alr1 (Alanine racemase 1), Staphylococcus aureus

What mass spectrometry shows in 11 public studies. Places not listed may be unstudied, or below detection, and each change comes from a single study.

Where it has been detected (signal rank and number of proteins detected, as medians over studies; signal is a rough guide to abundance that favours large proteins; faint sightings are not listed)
* cultured cells; #560 of 1500 (10 studies, middle half 430 to 610)

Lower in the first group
* Staphylococcus aureus USA300 JE2 strains grown in Mueller-Hinton broth; monensin-resistant mutant 2 vs susceptible parent strain: 2.2x (n=2)
* Staphylococcus aureus USA300 JE2 strains grown in Mueller-Hinton broth; monensin-resistant mutant 3 vs susceptible parent strain: 1.9x (n=2)
* Staphylococcus aureus USA300 JE2 strains grown in Mueller-Hinton broth; monensin-resistant mutant 4 vs susceptible parent strain: 2x (n=2)